Title: IJ – Protein Iojap, chloroplastic, Arabidopsis thaliana

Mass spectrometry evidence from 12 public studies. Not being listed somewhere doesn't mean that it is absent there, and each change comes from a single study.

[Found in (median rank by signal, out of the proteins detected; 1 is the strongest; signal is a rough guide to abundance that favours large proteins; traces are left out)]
* leaf | #1600 of 3700 (1 study)
* whole plant | #2500 of 8500 (2 studies, 2000 to 2900)
* seedling | #2400 of 5400 (6 studies, 1300 to 4100)
* shoot | #3400 of 5200 (2 studies, 3000 to 3800)

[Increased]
* seedlings of Arabidopsis thaliana Col-0; 150 mM NaCl for 2 days vs untreated, in Col-0: quantified only in Col-0 salt (n=3)

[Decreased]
* Arabidopsis thaliana Col-0 plants; carbon starvation vs control with carbon: 1.9× (n=4)
* Arabidopsis thaliana Col-0 plants; nitrogen starvation vs control with nitrogen: 12× (n=4)
* Arabidopsis thaliana plants; carbon starvation vs control with carbon, in atg5 knockout: 1.8× (n=4)
* Arabidopsis thaliana plants; nitrogen starvation vs control with nitrogen, in atg5 knockout: 12× (n=4); this study has 3 more such comparisons